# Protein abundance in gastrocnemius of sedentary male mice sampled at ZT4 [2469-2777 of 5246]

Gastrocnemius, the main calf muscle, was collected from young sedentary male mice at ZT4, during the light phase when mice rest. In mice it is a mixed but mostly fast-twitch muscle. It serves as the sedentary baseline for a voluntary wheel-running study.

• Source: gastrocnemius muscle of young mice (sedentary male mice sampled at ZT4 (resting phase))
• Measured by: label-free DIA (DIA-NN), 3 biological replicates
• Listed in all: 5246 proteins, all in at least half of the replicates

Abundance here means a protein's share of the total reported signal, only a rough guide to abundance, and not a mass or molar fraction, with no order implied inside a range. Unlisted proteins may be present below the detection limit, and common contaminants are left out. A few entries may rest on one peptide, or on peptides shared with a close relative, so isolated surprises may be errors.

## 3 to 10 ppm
gene,protein id,description
Aaas,P58742,Aladin
Aak1,Q3UHJ0,AP2-associated protein kinase 1
Abcf1,Q6P542,ATP-binding cassette sub-family F member 1
Acat2,Q8CAY6,"Acetyl-CoA acetyltransferase, cytosolic"
Add1,Q9QYC0,Alpha-adducin
Ado,Q6PDY2,2-aminoethanethiol dioxygenase
Adprs,Q8CG72,ADP-ribosylhydrolase ARH3
Agps,Q8C0I1,"Alkyldihydroxyacetonephosphate synthase, peroxisomal"
Agrn,M0QWP1,Agrin
Agt,P11859,Angiotensinogen
Ahcyl1,Q80SW1,S-adenosylhomocysteine hydrolase-like protein 1
Aip,O08915,AH receptor-interacting protein
Akt1s1,Q9D1F4,Proline-rich AKT1 substrate 1
Alad,P10518,Delta-aminolevulinic acid dehydratase
Aldh1l1,Q8R0Y6,Cytosolic 10-formyltetrahydrofolate dehydrogenase
Aldh1l2,Q8K009,Mitochondrial 10-formyltetrahydrofolate dehydrogenase
Alg10b,Q3UGP8,"Dol-P-Glc:Glc(2)Man(9)GlcNAc(2)-PP-Dol alpha-1,2-glucosyltransferase"
Alkbh3,Q8K1E6,Alpha-ketoglutarate-dependent dioxygenase alkB homolog 3
Amacr,Q91YQ8,Amacr protein
Angptl7,Q8R1Q3,Angiopoietin-related protein 7
Ank2,S4R2R5,"Ankyrin 2, brain"
Ankrd17,Q99NH0,Ankyrin repeat domain-containing protein 17
Arf4,P61750,ADP-ribosylation factor 4
Arfgef2,A2A5R2,Brefeldin A-inhibited guanine nucleotide-exchange protein 2
Arl3,Q9WUL7,ADP-ribosylation factor-like protein 3
Asb15,Q8VHS6,Ankyrin repeat and SOCS box protein 15
Atp2b4,D1FNM8,Calcium-transporting ATPase
Bcs1l,Q9CZP5,Mitochondrial chaperone BCS1
Bnip1,Q6QD59,Vesicle transport protein SEC20
Btf3l4,Q9CQH7,Transcription factor BTF3 homolog 4
C1ra,Q8CG16,Complement C1r-A subcomponent
C5,P06684,Complement C5
Cad,B2RQC6,Multifunctional protein CAD
Carns1,E9PX09,Carnosine synthase 1
Cars2,Q8BYM8,"Probable cysteine--tRNA ligase, mitochondrial"
Ccs,Q9WU84,Copper chaperone for superoxide dismutase
Cd34,Q64314,Hematopoietic progenitor cell antigen CD34
Cd47,Q61735,Leukocyte surface antigen CD47
Cd55,Q61475,"Complement decay-accelerating factor, GPI-anchored"
Cdc16,Q8R349,Cell division cycle protein 16 homolog
Cdc34,Q8CFI2,Ubiquitin-conjugating enzyme E2 R1
CEFIP,D3Z1D3,Cardiac-enriched FHL2-interacting protein
Cfi,Q61129,Complement factor I
Chchd7,Q8K2Q5,Coiled-coil-helix-coiled-coil-helix domain-containing protein 7
Chmp2a,Q9DB34,Charged multivesicular body protein 2a
Chmp5,Q9D7S9,Charged multivesicular body protein 5
Ckap4,Q8BMK4,Cytoskeleton-associated protein 4
Clasp1,A0A087WQF1,CLIP-associating protein 1
Cldnd1,Q9CQX5,Claudin domain-containing protein 1
Clic4,Q9QYB1,Chloride intracellular channel protein 4
Clpb,Q60649,Mitochondrial disaggregase
Clta,O08585,Clathrin light chain A
Cmas,A0A0R4J0B4,N-acylneuraminate cytidylyltransferase
Coasy,Q9DBL7,Bifunctional coenzyme A synthase
Col14a1,Q80X19,Collagen alpha-1(XIV) chain
Copz2,Q9JHH9,Coatomer subunit zeta-2
Cox16,Q9CR63,"Cytochrome c oxidase assembly protein COX16 homolog, mitochondrial"
Cradd,O88843,Death domain-containing protein CRADD
Cryl1,Q99KP3,Lambda-crystallin homolog
Csl,Q80X68,Citrate synthase
Ctdnep1,Q3TP92,CTD nuclear envelope phosphatase 1
Ctsh,P49935,Pro-cathepsin H
Ctsl,Q3UHZ4,Cathepsin L
Ctsz,Q9WUU7,Cathepsin Z
Cul4a,Q3TCH7,Cullin-4A
Cutc,Q9D8X1,Copper homeostasis protein cutC homolog
Cyb5d2,Q5SSH8,Neuferricin
Cyth1,A2A517,Cytohesin 1
Dcakd,Q8BHC4,Dephospho-CoA kinase domain-containing protein
Dctn4,Q3TQY2,Dynactin subunit 4
Ddah1,Q9CWS0,"N(G),N(G)-dimethylarginine dimethylaminohydrolase 1"
Diablo,Q9JIQ3,Diablo IAP-binding mitochondrial protein
Dis3,Q9CSH3,Exosome complex exonuclease RRP44
Dis3l2,Q8CI75,DIS3-like exonuclease 2
Dlg1,Q811D0,Disks large homolog 1
Dnajb12,Q9QYI4,DnaJ homolog subfamily B member 12
Dnajc5,P60904,DnaJ homolog subfamily C member 5
Dnm3,Q8BZ98,Dynamin-3
Dtd1,Q9DD18,D-aminoacyl-tRNA deacylase 1
Dusp13a,Q6B8I0,Dual specificity protein phosphatase 13A
Dynlt3,P56387,Dynein light chain Tctex-type 3
Dyrk1a,Q61214,Dual specificity tyrosine-phosphorylation-regulated kinase 1A
Eef1akmt1,Q9CY45,EEF1A lysine methyltransferase 1
Eef1e1,Q9D1M4,Eukaryotic translation elongation factor 1 epsilon-1
Eif2b1,Q99LC8,Translation initiation factor eIF2B subunit alpha
Eif2b4,Q61749,Translation initiation factor eIF2B subunit delta
Eif4a3,Q91VC3,Eukaryotic initiation factor 4A-III
Eif5b,Q05D44,Eukaryotic translation initiation factor 5B
Esyt2,Q3TZZ7,Extended synaptotagmin-2
Exoc1,Q8R3S6,Exocyst complex component 1
Exoc8,Q6PGF7,Exocyst complex component 8
FAM120A,Q6A0A9,Constitutive coactivator of PPAR-gamma-like protein 1
Fam120c,Q8C3F2,Constitutive coactivator of PPAR-gamma-like protein 2
Fam136a,Q9CR98,Protein FAM136A
Fam98b,Q80VD1,Protein FAM98B
Fastkd2,Q922E6,"FAST kinase domain-containing protein 2, mitochondrial"
Fbxo22,Q78JE5,F-box only protein 22
Fem1aa,Q9Z2G1,Protein fem-1 homolog A-A
Flad1,Q8R123,FAD synthase
Flii,Q9JJ28,Protein flightless-1 homolog
Fn3krp,Q8K274,Ketosamine-3-kinase
Fscn1,Q61553,Fascin
Gcat,O88986,"2-amino-3-ketobutyrate coenzyme A ligase, mitochondrial"
Gde1,Q9JL56,Glycerophosphodiester phosphodiesterase 1
Gdpd1,Q9CRY7,Lysophospholipase D GDPD1
Gipc1,Q9Z0G0,PDZ domain-containing protein GIPC1
Gna11,P21278,Guanine nucleotide-binding protein subunit alpha-11
Gng11,P61953,Guanine nucleotide-binding protein G(I)/G(S)/G(O) subunit gamma-11
Gpaa1,Q9WTK3,GPI-anchor transamidase component GPAA1
Gsk3a,Q2NL51,Glycogen synthase kinase-3 alpha
Gspt2,Q149F3,Eukaryotic peptide chain release factor GTP-binding subunit ERF3B
H1-1,P43275,Histone H1.1
H13,A3KGR9,Histocompatibility 13
Hbs1l,Q69ZS7,HBS1-like protein
Hccs,P53702,Holocytochrome c-type synthase
Hexb,P20060,Beta-hexosaminidase subunit beta
Hnrnpa0,Q9CX86,Heterogeneous nuclear ribonucleoprotein A0
Hsdl1,Q8BTX9,Inactive hydroxysteroid dehydrogenase-like protein 1
Hspa4l,P48722,Heat shock 70 kDa protein 4L
Igbp1,Q61249,Immunoglobulin-binding protein 1
Ilf2,Q9CXY6,Interleukin enhancer-binding factor 2
Inf2,E9QLA5,Inverted formin-2
Ipo4,Q8VI75,Importin-4
Iqgap1,Q9JKF1,Ras GTPase-activating-like protein IQGAP1
Iqsec1,Q8R0S2,IQ motif and SEC7 domain-containing protein 1
Irf3,P70671,Interferon regulatory factor 3
Isca2,Q9DCB8,"Iron-sulfur cluster assembly 2 homolog, mitochondrial"
Itgb4,A2A863,Integrin beta-4
Itih1,Q61702,Inter-alpha-trypsin inhibitor heavy chain H1
Itih2,Q61703,Inter-alpha-trypsin inhibitor heavy chain H2
Itih3,Q61704,Inter-alpha-trypsin inhibitor heavy chain H3
Ivns1abp,Q920Q8,Influenza virus NS1A-binding protein homolog
Kif1b,Q60575,Kinesin-like protein KIF1B
Klc1,A0A5F8MPZ2,Kinesin light chain
Klc2,D3YXZ3,Kinesin light chain
Krr1,Q8BGA5,KRR1 small subunit processome component homolog
Kyat1,Q8BTY1,Kynurenine--oxoglutarate transaminase 1
Lamtor5,Q9D1L9,Ragulator complex protein LAMTOR5
Larp1,Q6ZQ58,La-related protein 1
Lemd2,Q6DVA0,LEM domain-containing protein 2
Lemd3,Q9WU40,Inner nuclear membrane protein Man1
Lmf2,Q8C3X8,Lipase maturation factor 2
Lnpep,Q8C129,Leucyl-cystinyl aminopeptidase
Lpcat3,Q91V01,Lysophospholipid acyltransferase 5
Lpin1,A0A5F8MPG1,phosphatidate phosphatase
Lpp,Q8BFW7,Lipoma-preferred partner homolog
Lrg1,Q91XL1,Leucine-rich HEV glycoprotein
Lrp1,Q91ZX7,Prolow-density lipoprotein receptor-related protein 1
Lrrc2,A0A0R4J0F2,Leucine-rich repeat-containing protein 2
Lrrc57,Q9D1G5,Leucine-rich repeat-containing protein 57
Mapda,Q80SY6,N6-Methyl-AMP deaminase
Mapk8,A6P3E4,Stress-activated protein kinase JNK
Mesd,Q9ERE7,LRP chaperone MESD
Mettl13,Q91YR5,eEF1A lysine and N-terminal methyltransferase
Mknk1,O08605,MAP kinase-interacting serine/threonine-protein kinase 1
Mkrn2,Q9ERV1,E3 ubiquitin-protein ligase makorin-2
Mocs2,F6ZGI7,
Mocs3,A2BDX3,Adenylyltransferase and sulfurtransferase MOCS3
Mogs,Q80UM7,Mannosyl-oligosaccharide glucosidase
Mrpl17,Q9D8P4,Large ribosomal subunit protein bL17m
Mrpl2,Q9D773,Large ribosomal subunit protein uL2m
Mrpl21,Q9D1N9,Large ribosomal subunit protein bL21m
Mrpl27,Q99N92,Large ribosomal subunit protein bL27m
Mrpl28,Q9D1B9,Large ribosomal subunit protein bL28m
Mrpl3,Q99N95,Large ribosomal subunit protein uL3m
Mrpl37,Q921S7,Large ribosomal subunit protein mL37
Mrpl39,Q9JKF7,Large ribosomal subunit protein mL39
Mrpl40,Q9Z2Q5,Large ribosomal subunit protein mL40
Mrpl41,Q9CQN7,Large ribosomal subunit protein mL41
Mrpl48,E9QPQ8,Large ribosomal subunit protein mL48
Mrpl49,Q9CQ40,Large ribosomal subunit protein mL49
Mrps17,Q9CQE3,Small ribosomal subunit protein uS17m
Mrps18b,Q99N84,Small ribosomal subunit protein mS40
Mrps2,Q924T2,Small ribosomal subunit protein uS2m
Mrps24,Q9CQV5,Small ribosomal subunit protein uS3m
Mrps35,A0A0R4J0L6,Mitochondrial ribosomal protein S35
Mrps7,Q80X85,Small ribosomal subunit protein uS7m
Mthfsl,Q8R1G5,5-formyltetrahydrofolate cyclo-ligase
Myoc,O70624,Myocilin
Naalad2,Q9CZR2,N-acetylated-alpha-linked acidic dipeptidase 2
Nadk2,Q8C5H8,"NAD kinase 2, mitochondrial"
Ndrg1,Q62433,Protein NDRG1
Ndufaf2,Q59J78,NADH dehydrogenase [ubiquinone] 1 alpha subcomplex assembly factor 2
Nedd4l,G3X9H8,E3 ubiquitin-protein ligase
Nherf2,Q9JHL1,Na(+)/H(+) exchange regulatory cofactor NHE-RF2
Nln,Q91YP2,"Neurolysin, mitochondrial"
Npc2,Q9Z0J0,NPC intracellular cholesterol transporter 2
Nudcd1,Q6PIP5,NudC domain-containing protein 1
Nudcd2,Q9CQ48,NudC domain-containing protein 2
Nudt9,Q8BVU5,"ADP-ribose pyrophosphatase, mitochondrial"
Nup93,Q8BJ71,Nuclear pore complex protein Nup93
Obsl1,D3YYU8,Obscurin-like protein 1
Odr4,Q4PJX1,Protein odr-4 homolog
Oxld1,Q9CR10,Oxidoreductase-like domain-containing protein 1
Pabpc1,P29341,Polyadenylate-binding protein 1
Pak2,Q8CIN4,Serine/threonine-protein kinase PAK 2
Pcna,P17918,Proliferating cell nuclear antigen
Pex19,Q8VCI5,Peroxisomal biogenesis factor 19
Pgam5,Q8BX10,"Serine/threonine-protein phosphatase PGAM5, mitochondrial"
Pgm3,Q9CYR6,Phosphoacetylglucosamine mutase
Phf5a,P83870,PHD finger-like domain-containing protein 5A
Plgrkt,Q9D3P8,Plasminogen receptor (KT)
Pm20d2,A3KG59,Xaa-Arg dipeptidase
Pnkd,Q69ZP3,Probable thioesterase PNKD
Pnpla7,A2AJ88,Patatin-like phospholipase domain-containing protein 7
Pnpt1,Q8K1R3,"Polyribonucleotide nucleotidyltransferase 1, mitochondrial"
Polr2b,Q8CFI7,DNA-directed RNA polymerase II subunit RPB2
Ppat,Q8CIH9,Amidophosphoribosyltransferase
Ppp1r14b,Q62084,Protein phosphatase 1 regulatory subunit 14B
Ppp1r1a,Q9ERT9,Protein phosphatase 1 regulatory subunit 1A
Ppp2r5c,Q60996,Serine/threonine-protein phosphatase 2A 56 kDa regulatory subunit gamma isoform
Ppp2r5e,Q61151,Serine/threonine-protein phosphatase 2A 56 kDa regulatory subunit epsilon isoform
Ppp6r2,Q8R3Q2,Serine/threonine-protein phosphatase 6 regulatory subunit 2
Prob1,A0A087WR45,Proline rich basic protein 1
Prpf19,Q99KP6,Pre-mRNA-processing factor 19
Prrc1,Q3UPH1,Protein PRRC1
Psma2,P49722,Proteasome subunit alpha type-2
Psmb7,P70195,Proteasome subunit beta type-7
Psmg2,Q9EST4,Proteasome assembly chaperone 2
Psmg4,P0C7N9,Proteasome assembly chaperone 4
Ptbp1,P17225,Polypyrimidine tract-binding protein 1
Ptcd3,Q14C51,Small ribosomal subunit protein mS39
Ptp4a2,O70274,Protein tyrosine phosphatase type IVA 2
Ptpmt1,Q3U926,Phosphatidylglycerophosphatase and protein-tyrosine phosphatase 1
Pxn,A0A1D5RMM8,Paxillin
Pycr3,Q9DCC4,Pyrroline-5-carboxylate reductase 3
Q8WUR0,Q8WUR0,Protein C19orf12 homolog
Qki,Q9QYS9,KH domain-containing RNA-binding protein QKI
Qrsl1,Q9CZN8,"Glutamyl-tRNA(Gln) amidotransferase subunit A, mitochondrial"
Rab28,A0A0J9YV85,Ras-related protein Rab-28
Rab5c,P35278,Ras-related protein Rab-5C
Rdh10,Q8VCH7,Retinol dehydrogenase 10
Retreg1,Q8VE91,Reticulophagy regulator 1
Rheb,Q921J2,GTP-binding protein Rheb
Rhot2,Q8JZN7,Mitochondrial Rho GTPase 2
Rpl37,Q9D823,Large ribosomal subunit protein eL37
Sarnp,Q9D1J3,SAP domain-containing ribonucleoprotein
Scyl2,Q8CFE4,SCY1-like protein 2
Sec24b,Q80ZX0,"SEC24 homolog B, COPII coat complex component"
Sec62,Q8BU14,Translocation protein SEC62
Sephs2,P97364,"Selenide, water dikinase 2"
Serpina6,Q91WQ0,Corticosteroid-binding globulin
Serping1,P97290,Plasma protease C1 inhibitor
Sf1,E9Q4Q2,Splicing factor 1
Sf3b2,Q3UJB0,Splicing factor 3B subunit 2
Sh3bgrl,Q9JJU8,Adapter Sh3bgrl
Skic2,Q6NZR5,Superkiller complex protein 2
Skt,A2AQ25,Sickle tail protein
Slc35a4,A0A087WQH8,
Slc3a2,P10852,Amino acid transporter heavy chain SLC3A2
Slc44a1,Q6X893,Choline transporter-like protein 1
Smad4,P97471,Mothers against decapentaplegic homolog 4
Smim20,D3Z7Q2,Small integral membrane protein 20
Snap29,Q9ERB0,Synaptosomal-associated protein 29
Sncg,Q9Z0F7,Gamma-synuclein
Snf8,Q9CZ28,Vacuolar-sorting protein SNF8
Snrpd1,P62315,Small nuclear ribonucleoprotein Sm D1
Snrpd2,P62317,Small nuclear ribonucleoprotein Sm D2
Snx1,Q9WV80,Sorting nexin-1
Sord,Q64442,Sorbitol dehydrogenase
Srsf5,O35326,Serine/arginine-rich splicing factor 5
Stard7,Q8R1R3,"StAR-related lipid transfer protein 7, mitochondrial"
Ston2,Q8BZ60,Stonin-2
Strip1,Q8C079,Striatin-interacting protein 1
Sumo1,P63166,Small ubiquitin-related modifier 1
Supt5h,O55201,Transcription elongation factor SPT5
Svip,Q3UZP4,Small VCP/p97-interacting protein
Syne1,A0A1L1STC6,Nesprin-1
Tbca,P48428,Tubulin-specific chaperone A
Tcea3,P23881,Transcription elongation factor A protein 3
Timm23,A0A2I3BS49,Translocase of inner mitochondrial membrane 23
Tm9sf3,Q9ET30,Transmembrane 9 superfamily member 3
Tmem161a,Q8VCA6,Transmembrane protein 161A
Tnks1bp1,P58871,182 kDa tankyrase-1-binding protein
Tnpo1,Q8BFY9,Transportin-1
Tnpo3,Q6P2B1,Transportin-3
Top2b,Q64511,DNA topoisomerase 2-beta
Tpd52,F8WHQ1,Tumor protein D52
Tppp,Q7TQD2,Tubulin polymerization-promoting protein
Tra2b,P62996,Transformer-2 protein homolog beta
Trappc12,Q8K2L8,Trafficking protein particle complex subunit 12
Trip11,B2RY51,Thyroid hormone receptor interactor 11
Ubap2,Q91VX2,Ubiquitin-associated protein 2
Ube2h,P62257,Ubiquitin-conjugating enzyme E2 H
Ubl3,Q9Z2M6,Ubiquitin-like protein 3
Ubr3,Q5U430,E3 ubiquitin-protein ligase UBR3
Ubtd2,Q6PGH0,Ubiquitin domain-containing protein 2
Ubxn4,A0A0R4J078,UBX domain-containing protein 4
Ufl1,Q8CCJ3,E3 UFM1-protein ligase 1
Uqcc3,Q8K2T4,Ubiquinol-cytochrome-c reductase complex assembly factor 3
Uqcc5,Q8C1Q6,Ubiquinol-cytochrome c reductase complex assembly factor 5
Urod,P70697,Uroporphyrinogen decarboxylase
Uros,P51163,Uroporphyrinogen-III synthase
Usp7,Q6A4J8,Ubiquitin carboxyl-terminal hydrolase 7
Vcan,E9PYH0,Versican core protein
Vldlr,P98156,Very low-density lipoprotein receptor
Vps28,Q9D1C8,Vacuolar protein sorting-associated protein 28 homolog
Vta1,Q9CR26,Vacuolar protein sorting-associated protein VTA1 homolog
Vwa1,Q8R2Z5,von Willebrand factor A domain-containing protein 1
Wars2,Q9CYK1,"Tryptophan--tRNA ligase, mitochondrial"
Wdr41,Q3UDP0,WD repeat-containing protein 41
Wdr77,Q99J09,Methylosome protein WDR77
Wdsub1,Q9D0I6,"WD repeat, SAM and U-box domain-containing protein 1"
Wwp1,Q8BZZ3,NEDD4-like E3 ubiquitin-protein ligase WWP1
Yes1,Q04736,Tyrosine-protein kinase Yes
Yme1l1,O88967,ATP-dependent zinc metalloprotease YME1L1
Zbtb8os,Q505B7,Protein archease
Zfand1,Q8BFR6,AN1-type zinc finger protein 1
Znfx1,Q8R151,NFX1-type zinc finger-containing protein 1